**PER33, Pore and endoplasmic reticulum protein of 33 kDa, Saccharomyces cerevisiae [Q12144]**

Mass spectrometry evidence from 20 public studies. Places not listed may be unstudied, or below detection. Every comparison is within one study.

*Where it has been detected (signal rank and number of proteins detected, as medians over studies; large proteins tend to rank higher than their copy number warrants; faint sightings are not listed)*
cultured cells	rank 2200 of 3900 (13 studies, middle half 1400 to 2600)

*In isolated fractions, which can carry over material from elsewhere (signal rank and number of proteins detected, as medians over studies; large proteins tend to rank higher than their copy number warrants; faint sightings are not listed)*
cultured cells, ER membranes, Rtn1 immunoisolation	rank 340 of 1600 (1 study)

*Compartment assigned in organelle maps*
endoplasmic reticulum	yeast cells

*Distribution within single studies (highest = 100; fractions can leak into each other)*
fractions of cultured cells: ER membranes, Rtn1 immunoisolation 100, carbonate-washed membranes 14, crude membranes 7, whole 2

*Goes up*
2 h glycerol at 37°C vs glucose, wild type — Saccharomyces cerevisiae BY4741 cells — 2x (n=4)
37 °C vs 23 °C in wild type — mitochondria isolated from Saccharomyces cerevisiae YPH499 cells — 3.4x (n=4)

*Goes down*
nitrogen limitation (C/N 50) vs carbon limitation — Saccharomyces cerevisiae chemostat cultures at dilution rate 0.2 per hour — 1.4x (n=2)

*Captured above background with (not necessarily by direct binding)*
ALFA-tagged Lcb1 pull-down vs untagged control pull-down — anti-ALFA pull-downs from Saccharomyces cerevisiae cells — 5.2x (n=3)
ALFA-tagged Lcb1 lacking transmembrane helix 1 pull-down vs untagged control pull-down — anti-ALFA pull-downs from Saccharomyces cerevisiae cells — 2.5x (n=3)
Phb2-FLAG pull-down vs untagged wild-type control, LDS elution — anti-FLAG pull-downs from lysed mitochondria of Saccharomyces cerevisiae — 2.6x (n=3)

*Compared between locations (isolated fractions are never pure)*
Elo3-isolated ER membranes vs whole cell lysate — Saccharomyces cerevisiae cells expressing Elo3 bait grown in SCD complete medium — 7.3x higher (n=3)
Rtn1-isolated ER membranes vs whole cell lysate — Saccharomyces cerevisiae cells expressing Rtn1 bait grown in SCD complete medium — 6.8x higher (n=3)